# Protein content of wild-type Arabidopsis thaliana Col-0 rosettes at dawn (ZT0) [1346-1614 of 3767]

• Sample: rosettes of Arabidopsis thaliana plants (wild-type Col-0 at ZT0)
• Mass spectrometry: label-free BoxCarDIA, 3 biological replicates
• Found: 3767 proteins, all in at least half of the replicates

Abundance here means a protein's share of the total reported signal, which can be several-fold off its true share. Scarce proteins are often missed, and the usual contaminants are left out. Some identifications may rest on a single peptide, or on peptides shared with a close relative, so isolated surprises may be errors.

| rank | gene or accession | description | share (ppm) | seen in |
| --- | --- | --- | --- | --- |
| 1346 | PSAT1 | Phosphoserine aminotransferase 1, chloroplastic | 74 | 3/3 |
| 1347 | RPL10A | Large ribosomal subunit protein uL16z | 74 | 3/3 |
| 1348 | DHS1 | Phospho-2-dehydro-3-deoxyheptonate aldolase 1, chloroplastic | 74 | 3/3 |
| 1349 | CYP83A1 | Cytochrome P450 83A1 | 74 | 3/3 |
| 1350 | SKU5 | Monocopper oxidase-like protein SKU5 | 74 | 3/3 |
| 1351 | AT3G11400 | eukaryotic translation initiation factor 3G1 | 74 | 3/3 |
| 1352 | At5g19750 | Peroxisomal membrane 22 kDa (Mpv17/PMP22) family protein | 74 | 3/3 |
| 1353 | NAD9 | NADH dehydrogenase [ubiquinone] iron-sulfur protein 3 | 73 | 3/3 |
| 1354 | RPS29A | Small ribosomal subunit protein uS14z/uS14y/uS14x | 73 | 3/3 |
| 1355 | AGAL3 | Alpha-galactosidase 3 | 73 | 3/3 |
| 1356 | At5g10920 | Argininosuccinate lyase, chloroplastic | 73 | 3/3 |
| 1357 | AT3G05625 | Tetratricopeptide repeat (TPR)-like superfamily protein | 73 | 3/3 |
| 1358 | PP2AA1 | Serine/threonine-protein phosphatase 2A 65 kDa regulatory subunit A alpha isoform | 73 | 3/3 |
| 1359 | THRRS | Threonine--tRNA ligase, mitochondrial 1 | 73 | 3/3 |
| 1360 | At4g10320 | Isoleucine--tRNA ligase, cytoplasmic | 73 | 3/3 |
| 1361 | At1g77340 | Pentatricopeptide repeat (PPR) superfamily protein | 73 | 3/3 |
| 1362 | At2g45180 | Bifunctional inhibitor/lipid-transfer protein/seed storage 2S albumin superfamily protein | 73 | 3/3 |
| 1363 | CGS1 | Cystathionine gamma-synthase 1, chloroplastic | 73 | 3/3 |
| 1364 | ALDH3F1 | Aldehyde dehydrogenase family 3 member F1 | 73 | 3/3 |
| 1365 | ALDH6B2 | Methylmalonate-semialdehyde dehydrogenase [acylating], mitochondrial | 73 | 3/3 |
| 1366 | At5g08530 | NADH dehydrogenase [ubiquinone] flavoprotein 1, mitochondrial | 73 | 3/3 |
| 1367 | OPR3 | 12-oxophytodienoate reductase 3 | 72 | 3/3 |
| 1368 | NAA15 | N-terminal acetyltransferase A complex auxiliary subunit NAA15 | 72 | 3/3 |
| 1369 | GLP4 | Germin-like protein subfamily 2 member 1 | 72 | 3/3 |
| 1370 | JMJ30 | Lysine-specific demethylase JMJ30 | 72 | 3/3 |
| 1371 | GATA | Glutamyl-tRNA(Gln) amidotransferase subunit A, chloroplastic/mitochondrial | 72 | 3/3 |
| 1372 | SUMO1/SUMO2 | Small ubiquitin-related modifier 1 | 72 | 3/3 |
| 1373 | GLN1-3 | Glutamine synthetase cytosolic isozyme 1-3 | 72 | 3/3 |
| 1374 | FTSZ1 | Cell division protein FtsZ homolog 1, chloroplastic | 72 | 3/3 |
| 1375 | FKBP12 | Peptidyl-prolyl cis-trans isomerase FKBP12 | 72 | 3/3 |
| 1376 | GER2 | Putative GDP-L-fucose synthase 2 | 72 | 3/3 |
| 1377 | LTPG6 | Non-specific lipid transfer protein GPI-anchored 6 | 72 | 3/3 |
| 1378 | AT4G36195 | Serine carboxypeptidase S28 family protein | 72 | 3/3 |
| 1379 | OST3B | Probable dolichyl-diphosphooligosaccharide--protein glycosyltransferase subunit 3B | 72 | 3/3 |
| 1380 | ATS1 | Glycerol-3-phosphate acyltransferase, chloroplastic | 72 | 3/3 |
| 1381 | TMN9 | Transmembrane 9 superfamily member 9 | 71 | 3/3 |
| 1382 | VHA-a2 | V-type proton ATPase subunit a2 | 71 | 3/3 |
| 1383 | rpl32 | Large ribosomal subunit protein bL32c | 71 | 3/3 |
| 1384 | AT4G00860.1 | monopolar spindle protein (DUF1138) | 71 | 3/3 |
| 1385 | At1g71480 | Nuclear transport factor 2 (NTF2) family protein | 71 | 3/3 |
| 1386 | FLAP1 | FLUCTUATING-LIGHT-ACCLIMATION protein 1, chloroplastic | 71 | 3/3 |
| 1387 | PNSL2 | Photosynthetic NDH subunit of lumenal location 2, chloroplastic | 71 | 3/3 |
| 1388 | PSAO | Photosystem I subunit O | 71 | 3/3 |
| 1389 | CCD4 | Probable carotenoid cleavage dioxygenase 4, chloroplastic | 71 | 3/3 |
| 1390 | SMT2 | 24-methylenesterol C-methyltransferase 2 | 71 | 3/3 |
| 1391 | GET3A | ATPase GET3A | 70 | 3/3 |
| 1392 | AKHSDH2 | Bifunctional aspartokinase/homoserine dehydrogenase 2, chloroplastic | 70 | 3/3 |
| 1393 | CXE12 | Probable carboxylesterase 12 | 70 | 3/3 |
| 1394 | At5g08650 | Translation factor GUF1 homolog, chloroplastic | 70 | 3/3 |
| 1395 | CCT2 | T-complex protein 1 subunit beta | 70 | 3/3 |
| 1396 | VLN3 | Villin-3 | 70 | 3/3 |
| 1397 | BAM3 | Beta-amylase 3, chloroplastic | 70 | 3/3 |
| 1398 | E1 ALPHA | Pyruvate dehydrogenase E1 component subunit alpha-1, mitochondrial | 70 | 3/3 |
| 1399 | At4g30220 | Probable small nuclear ribonucleoprotein F | 70 | 3/3 |
| 1400 | CYN | Cyanate hydratase | 70 | 3/3 |
| 1401 | At1g07750 | RmlC-like cupins superfamily protein | 70 | 3/3 |
| 1402 | AT4G38810.1 | Calcium-binding EF-hand family protein | 70 | 3/3 |
| 1403 | HSK | Homoserine kinase | 70 | 3/3 |
| 1404 | TRN1 | Transportin-1 | 70 | 3/3 |
| 1405 | SPS1 | Sucrose-phosphate synthase 1 | 70 | 3/3 |
| 1406 | MAGO | Protein mago nashi homolog | 70 | 3/3 |
| 1407 | At5g51010 | Rubredoxin-like superfamily protein | 70 | 3/3 |
| 1408 | RPT3 | 26S proteasome regulatory subunit 6B homolog | 69 | 3/3 |
| 1409 | PFP-BETA1 | Pyrophosphate--fructose 6-phosphate 1-phosphotransferase subunit beta 1 | 69 | 3/3 |
| 1410 | At5g19250 | Uncharacterized GPI-anchored protein At5g19250 | 69 | 3/3 |
| 1411 | RPL13AD | Large ribosomal subunit protein uL13w | 69 | 3/3 |
| 1412 | MIC60 | MICOS complex subunit MIC60, mitochondrial | 69 | 3/3 |
| 1413 | EIF6-2 | Eukaryotic translation initiation factor 6-2 | 69 | 3/3 |
| 1414 | P5CSA | Delta-1-pyrroline-5-carboxylate synthase A | 69 | 3/3 |
| 1415 | AT2G18740.1 | Small nuclear ribonucleoprotein family protein | 69 | 3/3 |
| 1416 | At2g19940 | Probable N-acetyl-gamma-glutamyl-phosphate reductase, chloroplastic | 69 | 3/3 |
| 1417 | OPR1 | 12-oxophytodienoate reductase 1 | 69 | 3/3 |
| 1418 | ALDH3I1 | Aldehyde dehydrogenase family 3 member I1, chloroplastic | 69 | 3/3 |
| 1419 | COG0212 | 5-formyltetrahydrofolate cyclo-ligase-like protein COG0212 | 69 | 3/3 |
| 1420 | MBS2 | Protein METHYLENE BLUE SENSITIVITY 2 | 68 | 3/3 |
| 1421 | PDIL1-2 | Protein disulfide isomerase-like 1-2 | 68 | 3/3 |
| 1422 | GLCAK1/GLCAK2 | Glucuronokinase 1 | 68 | 3/3 |
| 1423 | AHP2 | Histidine-containing phosphotransfer protein 2 | 68 | 3/3 |
| 1424 | CLB | Calcium-dependent lipid-binding protein | 68 | 3/3 |
| 1425 | RICE1 | Protein RISC-INTERACTING CLEARING 3'-5' EXORIBONUCLEASE 1 | 68 | 3/3 |
| 1426 | AT5G56350.1 | Pyruvate kinase family protein | 68 | 3/3 |
| 1427 | PATL3 | Patellin-3 | 68 | 3/3 |
| 1428 | ycf4 | Photosystem I assembly protein Ycf4 | 68 | 3/3 |
| 1429 | AATP2 | ADP,ATP carrier protein 2, chloroplastic | 68 | 3/3 |
| 1430 | KDSA1 | 2-dehydro-3-deoxyphosphooctonate aldolase 1 | 68 | 3/3 |
| 1431 | EMB2761 | Threonine--tRNA ligase, chloroplastic/mitochondrial 2 | 68 | 3/3 |
| 1432 | PDX13 | Pyridoxal 5'-phosphate synthase subunit PDX1.3 | 67 | 3/3 |
| 1433 | At1g29470 | Probable methyltransferase PMT24 | 67 | 3/3 |
| 1434 | AGAL1 | Alpha-galactosidase 1 | 67 | 3/3 |
| 1435 | SSL10 | Protein STRICTOSIDINE SYNTHASE-LIKE 10 | 67 | 3/3 |
| 1436 | ZDS1 | Zeta-carotene desaturase, chloroplastic/chromoplastic | 67 | 3/3 |
| 1437 | AT1G55450 | S-adenosyl-L-methionine-dependent methyltransferases superfamily protein | 67 | 3/3 |
| 1438 | At5g11770 | NADH dehydrogenase [ubiquinone] iron-sulfur protein 7, mitochondrial | 67 | 3/3 |
| 1439 | OVA4 | Tryptophan--tRNA ligase, chloroplastic/mitochondrial | 67 | 3/3 |
| 1440 | At1g57770 | FAD/NAD(P)-binding oxidoreductase family protein | 67 | 3/3 |
| 1441 | UGGT | UDP-glucose:glycoprotein glucosyltransferase | 67 | 3/3 |
| 1442 | GWD3 | Phosphoglucan, water dikinase, chloroplastic | 67 | 3/3 |
| 1443 | HIR3 | Hypersensitive-induced response protein 3 | 67 | 3/3 |
| 1444 | At5g13030 | selenoprotein O | 66 | 3/3 |
| 1445 | AATP1 | ADP,ATP carrier protein 1, chloroplastic | 66 | 3/3 |
| 1446 | RPL19C | Large ribosomal subunit protein eL19y | 66 | 3/3 |
| 1447 | FLN1 | Fructokinase-like 1, chloroplastic | 66 | 3/3 |
| 1448 | ACLB-2 | ATP-citrate synthase beta chain protein 2 | 66 | 3/3 |
| 1449 | KOR | Endoglucanase 25 | 66 | 3/3 |
| 1450 | AT3G53990.1 | Adenine nucleotide alpha hydrolases-like superfamily protein | 66 | 3/3 |
| 1451 | CSY3 | Citrate synthase 3, peroxisomal | 66 | 3/3 |
| 1452 | AOC4 | Allene oxide cyclase 4, chloroplastic | 66 | 3/3 |
| 1453 | At1g02150 | Pentatricopeptide repeat-containing protein At1g02150 | 66 | 3/3 |
| 1454 | VTC4 | Inositol-phosphate phosphatase | 66 | 3/3 |
| 1455 | SOT18 | Cytosolic sulfotransferase 18 | 66 | 3/3 |
| 1456 | FAH | Fumarylacetoacetase | 66 | 3/3 |
| 1457 | At1g30630 | Coatomer subunit epsilon-1 | 66 | 3/3 |
| 1458 | AAC2 | ADP,ATP carrier protein 2, mitochondrial | 65 | 3/3 |
| 1459 | PKP2 | Plastidial pyruvate kinase 2 | 65 | 3/3 |
| 1460 | TIM22-2 | Chloroplastic import inner membrane translocase subunit TIM22-2 | 65 | 3/3 |
| 1461 | PUMPKIN | Uridylate kinase PUMPKIN, chloroplastic | 65 | 3/3 |
| 1462 | APP2 | Aminopeptidase P2 | 65 | 3/3 |
| 1463 | SMD3B | Small nuclear ribonucleoprotein SmD3b | 65 | 3/3 |
| 1464 | CYTC-1 | Cytochrome c-1 | 65 | 3/3 |
| 1465 | CYC1-1 | Cytochrome c1 1, heme protein, mitochondrial | 65 | 3/3 |
| 1466 | CCT6B | T-complex protein 1 subunit zeta 2 | 65 | 3/3 |
| 1467 | BAG7 | BAG family molecular chaperone regulator 7 | 65 | 3/3 |
| 1468 | AT2G30695 | bacterial trigger factor | 65 | 3/3 |
| 1469 | FIS1A | Mitochondrial fission 1 protein A | 65 | 3/3 |
| 1470 | AT3G48720.1 | HXXXD-type acyl-transferase family protein | 65 | 3/3 |
| 1471 | SUS1 | Sucrose synthase 1 | 65 | 3/3 |
| 1472 | DRP3B | Dynamin-related protein 3B | 64 | 3/3 |
| 1473 | CAPH | Condensin complex subunit 2 | 64 | 3/3 |
| 1474 | At4g27585 | SPFH/Band 7/PHB domain-containing membrane-associated protein family | 64 | 3/3 |
| 1475 | AT3G47800.1 | Galactose mutarotase-like superfamily protein | 64 | 3/3 |
| 1476 | At5g62140 | ATP-dependent Clp protease ATP-binding subunit | 64 | 3/3 |
| 1477 | TSN2 | Ribonuclease TUDOR 2 | 64 | 3/3 |
| 1478 | ARD3 | Acireductone dioxygenase 3 | 64 | 3/3 |
| 1479 | STIC2 | Nucleoid-associated protein At2g24020, chloroplastic | 64 | 3/3 |
| 1480 | At1g54610 | Probable serine/threonine-protein kinase At1g54610 | 64 | 3/3 |
| 1481 | AT4G33360 | NAD(P)-binding Rossmann-fold superfamily protein | 64 | 3/3 |
| 1482 | VTE4 | Tocopherol O-methyltransferase, chloroplastic | 64 | 3/3 |
| 1483 | CSE | Caffeoylshikimate esterase | 64 | 3/3 |
| 1484 | UVR8 | Ultraviolet-B receptor UVR8 | 63 | 3/3 |
| 1485 | CCD1 | Carotenoid 9,10(9',10')-cleavage dioxygenase 1 | 63 | 3/3 |
| 1486 | At5g23920 | transmembrane protein | 63 | 3/3 |
| 1487 | AMY3 | Alpha-amylase 3, chloroplastic | 63 | 3/3 |
| 1488 | PURA1 | Transcription factor Pur-alpha 1 | 63 | 3/3 |
| 1489 | AT4G22010.1 | SKU5 similar 4 | 63 | 3/3 |
| 1490 | AT1G29700 | Metallo-hydrolase/oxidoreductase superfamily protein | 63 | 3/3 |
| 1491 | UREG | Urease accessory protein G | 63 | 3/3 |
| 1492 | DAAT | D-amino-acid transaminase, chloroplastic | 63 | 3/3 |
| 1493 | DHDPS2 | 4-hydroxy-tetrahydrodipicolinate synthase 2, chloroplastic | 63 | 3/3 |
| 1494 | OHP2 | Light-harvesting complex-like protein OHP2, chloroplastic | 63 | 3/3 |
| 1495 | At3g04600 | Tryptophan--tRNA ligase, cytoplasmic | 63 | 3/3 |
| 1496 | AT2G04690 | Pyridoxamine 5'-phosphate oxidase family protein | 63 | 3/3 |
| 1497 | PYG7 | Tetratricopeptide repeat domain-containing protein PYG7, chloroplastic | 62 | 3/3 |
| 1498 | KIN14H | Kinesin-like protein KIN-14H | 62 | 3/3 |
| 1499 | AT2G44210 | carboxyl-terminal peptidase (DUF239) | 62 | 3/3 |
| 1500 | CLH1 | Chlorophyllase-1 | 62 | 3/3 |
| 1501 | AT3G18860 | transducin family protein / WD-40 repeat family protein | 62 | 3/3 |
| 1502 | At3g12260 | NADH dehydrogenase [ubiquinone] 1 alpha subcomplex subunit 6 | 62 | 3/3 |
| 1503 | AT2G35040 | AICARFT/IMPCHase bienzyme family protein | 62 | 3/3 |
| 1504 | MES4/MES3 | Methylesterase 4 | 62 | 3/3 |
| 1505 | MKK2 | Mitogen-activated protein kinase kinase 2 | 62 | 3/3 |
| 1506 | RPT4B/RPT4A | 26S proteasome regulatory subunit S10B homolog B | 62 | 3/3 |
| 1507 | CXE5 | Probable carboxylesterase 5 | 62 | 3/3 |
| 1508 | TIF3A1 | Eukaryotic translation initiation factor 3 subunit A | 62 | 3/3 |
| 1509 | PCK1 | Phosphoenolpyruvate carboxykinase (ATP) 1 | 62 | 3/3 |
| 1510 | TMN7 | Transmembrane 9 superfamily member 7 | 62 | 3/3 |
| 1511 | At3g08943 | ARM repeat superfamily protein | 62 | 3/3 |
| 1512 | SOX | Sulfite oxidase | 61 | 3/3 |
| 1513 | RPS21B | Small ribosomal subunit protein eS21z | 61 | 3/3 |
| 1514 | HISN1A | ATP phosphoribosyltransferase 1, chloroplastic | 61 | 3/3 |
| 1515 | ATP6-1/ATP6-2 | ATP synthase subunit a-1 | 61 | 3/3 |
| 1516 | At2g34810 | Berberine bridge enzyme-like 16 | 61 | 3/3 |
| 1517 | RP1 | Pyruvate, phosphate dikinase regulatory protein 1, chloroplastic | 61 | 3/3 |
| 1518 | ACA4 | Calcium-transporting ATPase 4, plasma membrane-type | 61 | 3/3 |
| 1519 | CYS4 | Cysteine proteinase inhibitor 4 | 61 | 3/3 |
| 1520 | AT5G52320 | cytochrome P450%2C family 96%2C subfamily A%2C polypeptide 4 | 61 | 3/3 |
| 1521 | At4g29480 | Mitochondrial ATP synthase subunit G protein | 61 | 3/3 |
| 1522 | AT1G20220.1 | Alba DNA/RNA-binding protein | 61 | 3/3 |
| 1523 | CCB3 | Protein COFACTOR ASSEMBLY OF COMPLEX C SUBUNIT B CCB3, chloroplastic | 61 | 3/3 |
| 1524 | At4g28780 | GDSL esterase/lipase At4g28780 | 60 | 3/3 |
| 1525 | NAPRT1 | Nicotinate phosphoribosyltransferase 1 | 60 | 3/3 |
| 1526 | KCR1 | Very-long-chain 3-oxoacyl-CoA reductase 1 | 60 | 3/3 |
| 1527 | RPS21C | Small ribosomal subunit protein eS21y | 60 | 3/3 |
| 1528 | CSD3 | Superoxide dismutase [Cu-Zn] 3 | 60 | 3/3 |
| 1529 | ARL8A | ADP-ribosylation factor-like protein 8a | 60 | 3/3 |
| 1530 | At4g32130 | ER membrane protein complex subunit 7 homolog | 60 | 3/3 |
| 1531 | GSTZ2/GSTZ1 | Glutathione S-transferase Z2 | 60 | 3/3 |
| 1532 | PLC2 | Phosphoinositide phospholipase C 2 | 60 | 3/3 |
| 1533 | PGL3 | 6-phosphogluconolactonase 3, chloroplastic | 60 | 3/3 |
| 1534 | CYP79F1 | Dihomomethionine N-hydroxylase | 60 | 3/3 |
| 1535 | PDS | 15-cis-phytoene desaturase, chloroplastic/chromoplastic | 60 | 3/3 |
| 1536 | SGT1B | Protein SGT1 homolog B | 60 | 3/3 |
| 1537 | At5g11340 | Acyl-CoA N-acyltransferases (NAT) superfamily protein | 60 | 3/3 |
| 1538 | AT1G17100.1 | SOUL heme-binding family protein | 60 | 3/3 |
| 1539 | At5g52970 | Thylakoid lumenal 15.0 kDa protein 2, chloroplastic | 60 | 3/3 |
| 1540 | RH6 | DEAD-box ATP-dependent RNA helicase 6 | 59 | 3/3 |
| 1541 | U2A' | U2 small nuclear ribonucleoprotein A' | 59 | 3/3 |
| 1542 | OEP24B | Outer envelope pore protein 24B, chloroplastic | 59 | 2/3 |
| 1543 | OVA2 | Isoleucine--tRNA ligase, chloroplastic/mitochondrial | 59 | 3/3 |
| 1544 | FC2 | Ferrochelatase-2, chloroplastic | 59 | 3/3 |
| 1545 | AT1G65820 | microsomal glutathione s-transferase | 59 | 3/3 |
| 1546 | At1g63290 | Aldolase-type TIM barrel family protein | 59 | 3/3 |
| 1547 | MLP43 | MLP-like protein 43 | 59 | 3/3 |
| 1548 | CAD7 | Cinnamyl alcohol dehydrogenase 7 | 59 | 3/3 |
| 1549 | AAP19-1/AAP19-2 | AP-1 complex subunit sigma-1 | 59 | 3/3 |
| 1550 | AT3G15680 | Ran BP2/NZF zinc finger-like superfamily protein | 59 | 3/3 |
| 1551 | LIL3.1 | Light-harvesting complex-like protein 3 isotype 1, chloroplastic | 59 | 3/3 |
| 1552 | At3g02760 | Histidine--tRNA ligase, cytoplasmic | 59 | 3/3 |
| 1553 | AT3G12915.1 | Ribosomal protein S5/Elongation factor G/III/V family protein | 59 | 3/3 |
| 1554 | NDC1 | Alternative NAD(P)H-ubiquinone oxidoreductase C1, chloroplastic/mitochondrial | 59 | 3/3 |
| 1555 | At1g80480 | plastid transcriptionally active 17 | 59 | 3/3 |
| 1556 | TIF4A-2 | Eukaryotic initiation factor 4A-2 | 59 | 3/3 |
| 1557 | AT5G14260 | Rubisco methyltransferase family protein | 59 | 3/3 |
| 1558 | At5g12950 | proline-tRNA ligase (DUF1680) | 58 | 3/3 |
| 1559 | BGLU23 | Beta-glucosidase 23 | 58 | 3/3 |
| 1560 | VTI11 | Vesicle transport v-SNARE 11 | 58 | 3/3 |
| 1561 | AT1G64680 | beta-carotene isomerase D27 | 58 | 3/3 |
| 1562 | ACCT2 | Acetyl-CoA acetyltransferase 2 | 58 | 3/3 |
| 1563 | SCPL42 | Serine carboxypeptidase-like 42 | 58 | 3/3 |
| 1564 | ALS | Acetolactate synthase, chloroplastic | 58 | 3/3 |
| 1565 | At5g58490 | NAD(P)-binding Rossmann-fold superfamily protein | 58 | 3/3 |
| 1566 | CRT1 | Calreticulin-1 | 58 | 3/3 |
| 1567 | At3g12390 | Nascent polypeptide-associated complex subunit alpha-like protein 1 | 58 | 3/3 |
| 1568 | CYP71B7 | Cytochrome P450 71B7 | 58 | 3/3 |
| 1569 | PHB1 | Prohibitin-1, mitochondrial | 58 | 3/3 |
| 1570 | RPL28C | Large ribosomal subunit protein eL28y | 57 | 3/3 |
| 1571 | PPA2 | Soluble inorganic pyrophosphatase 2 | 57 | 3/3 |
| 1572 | AXS1 | UDP-D-apiose/UDP-D-xylose synthase 1 | 57 | 3/3 |
| 1573 | ALDH12A1 | Delta-1-pyrroline-5-carboxylate dehydrogenase 12A1, mitochondrial | 57 | 3/3 |
| 1574 | TIF3H1 | Eukaryotic translation initiation factor 3 subunit H | 57 | 3/3 |
| 1575 | ADK2 | Adenosine kinase 2 | 57 | 3/3 |
| 1576 | RABF2B | Ras-related protein RABF2b | 57 | 3/3 |
| 1577 | AT4G35360 | pantothenate kinase | 57 | 3/3 |
| 1578 | CYP97C1 | Carotene epsilon-monooxygenase, chloroplastic | 57 | 3/3 |
| 1579 | SAC7 | Phosphoinositide phosphatase SAC7 | 57 | 3/3 |
| 1580 | HINT1 | Adenylylsulfatase HINT1 | 57 | 3/3 |
| 1581 | ATHX | Thioredoxin X, chloroplastic | 57 | 3/3 |
| 1582 | RE | Protein RETICULATA, chloroplastic | 57 | 3/3 |
| 1583 | CBR1 | NADH--cytochrome b5 reductase 1 | 57 | 3/3 |
| 1584 | EMB2369 | Leucine--tRNA ligase, chloroplastic/mitochondrial | 57 | 3/3 |
| 1585 | PPD4 | PsbP domain-containing protein 4, chloroplastic | 57 | 3/3 |
| 1586 | SYNO | Asparagine--tRNA ligase, chloroplastic/mitochondrial | 57 | 3/3 |
| 1587 | AT3G07480.1 | 2Fe-2S ferredoxin-like superfamily protein | 57 | 3/3 |
| 1588 | VAMP721/VAMP722 | Vesicle-associated membrane protein 721 | 57 | 3/3 |
| 1589 | DEGP1 | Protease Do-like 1, chloroplastic | 57 | 3/3 |
| 1590 | RPL10AB | Large ribosomal subunit protein uL1y | 57 | 3/3 |
| 1591 | ALDH10A8 | Aminoaldehyde dehydrogenase ALDH10A8, chloroplastic | 56 | 3/3 |
| 1592 | At2g30930 | Expressed protein | 56 | 3/3 |
| 1593 | PIP1-5 | Probable aquaporin PIP1-5 | 56 | 3/3 |
| 1594 | FKBP62 | Peptidyl-prolyl cis-trans isomerase FKBP62 | 56 | 3/3 |
| 1595 | PME32/PME44 | Probable pectinesterase/pectinesterase inhibitor 32 | 56 | 3/3 |
| 1596 | 4CLL7 | 4-coumarate--CoA ligase-like 7 | 56 | 3/3 |
| 1597 | SNF4 | Sucrose nonfermenting 4-like protein | 56 | 3/3 |
| 1598 | At4g09670 | Uncharacterized oxidoreductase At4g09670 | 56 | 3/3 |
| 1599 | NRP1 | Nodulin-related protein 1 | 56 | 3/3 |
| 1600 | rpoA | DNA-directed RNA polymerase subunit alpha | 56 | 3/3 |
| 1601 | OVA5 | Lysine--tRNA ligase, chloroplastic/mitochondrial | 56 | 3/3 |
| 1602 | RBG5 | Glycine-rich RNA-binding protein 5, mitochondrial | 56 | 3/3 |
| 1603 | AT1G04530.1 | Tetratricopeptide repeat (TPR)-like superfamily protein | 56 | 3/3 |
| 1604 | PROC1 | Pyrroline-5-carboxylate reductase | 55 | 3/3 |
| 1605 | EMB3004 | Bifunctional 3-dehydroquinate dehydratase/shikimate dehydrogenase, chloroplastic | 55 | 3/3 |
| 1606 | QCR9 | Cytochrome b-c1 complex subunit 9, mitochondrial | 55 | 3/3 |
| 1607 | At2g33210 | Chaperonin CPN60-like 1, mitochondrial | 55 | 3/3 |
| 1608 | At5g64460 | Phosphoglycerate mutase-like protein 1 | 55 | 3/3 |
| 1609 | AT5G55790 | Uncharacterized protein At5g55790 | 55 | 3/3 |
| 1610 | APG3 | Peptide chain release factor APG3, chloroplastic | 55 | 3/3 |
| 1611 | MFP2 | Peroxisomal fatty acid beta-oxidation multifunctional protein MFP2 | 55 | 3/3 |
| 1612 | EMB2731 | ER membrane protein complex subunit 8/9 homolog | 55 | 3/3 |
| 1613 | At4g17830 | Acetylornithine deacetylase | 55 | 3/3 |
| 1614 | ABCE2 | ABC transporter E family member 2 | 55 | 3/3 |